## Amuc_0476 – Uncharacterized protein in Akkermansia muciniphila

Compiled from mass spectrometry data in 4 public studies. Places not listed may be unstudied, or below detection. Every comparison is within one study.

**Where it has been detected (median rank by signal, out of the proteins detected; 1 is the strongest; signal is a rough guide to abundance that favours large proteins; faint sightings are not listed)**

• cultured cells | no. 310 of 950 (2 studies, 110 to 510)
• feces (Mus musculus with Bacteroides caecimuris with Akkermansia muciniphila) | no. 2600 of 3900 (1 study)

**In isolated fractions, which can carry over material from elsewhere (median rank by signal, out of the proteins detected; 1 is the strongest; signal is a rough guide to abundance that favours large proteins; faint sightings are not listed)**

• cultured cells, EV-free supernatant | no. 190 of 1000 (1 study)
• cultured cells, extracellular vesicles | no. 320 of 1200 (1 study)

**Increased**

• added Akkermansia muciniphila vs Bacteroides caecimuris alone, in control mice [feces of gnotobiotic mice colonized with Bacteroides caecimuris]: quantified only in wild type, +Akkermansia (n=6)

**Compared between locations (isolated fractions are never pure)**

• extracellular vesicles vs EV-free supernatant [secreted fractions of Akkermansia muciniphila culture medium]: 3.3-fold lower (n=3)